## von Willebrand factor A domain-containing protein 5A (I79_021281) in Cricetulus griseus

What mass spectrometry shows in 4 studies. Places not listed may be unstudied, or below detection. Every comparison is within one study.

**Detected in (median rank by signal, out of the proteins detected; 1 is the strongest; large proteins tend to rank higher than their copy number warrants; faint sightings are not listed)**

- CHO cells	#280 of 1100 (1 study)
- V79 cells	#400 of 2200 (1 study)
- CHO-K1 cells	#630 of 4200 (2 studies, 380 to 870)

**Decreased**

- CHO DP-12 cells in fed-batch suspension culture, day 6 | concentrated feed (hyperosmolality) vs control medium addition, day 6 | 1.7× (n=4)
- CHO DP-12 cells in fed-batch suspension culture, day 8 | concentrated feed (hyperosmolality) vs control medium addition, day 8 | 2.7× (n=4)